CELE_T22B11.4 Protein kinase domain-containing protein in Caenorhabditis elegans

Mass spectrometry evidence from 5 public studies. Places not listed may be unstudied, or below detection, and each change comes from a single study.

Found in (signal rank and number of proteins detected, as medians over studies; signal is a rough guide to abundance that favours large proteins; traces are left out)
whole organism: rank 2200 of 4500 (1 study)
larva: rank 2000 of 3300 (1 study)
whole body: rank 2900 of 5100 (3 studies, 2700 to 2900)

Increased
L3 larvae (exiting dauer) vs dauer larvae — whole daf-2(e1370) mutant Caenorhabditis elegans larvae — 2.8x (n=3)
tif-1A RNAi vs control RNAi at adult day 12 — whole adult Caenorhabditis elegans worms fed E. coli HT115 — 1.5x (n=5)

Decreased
daf-2(e1370) vs wild type, both at day 15 of adulthood — whole adult C. elegans worms — quantified only in WT day 15 (n=4)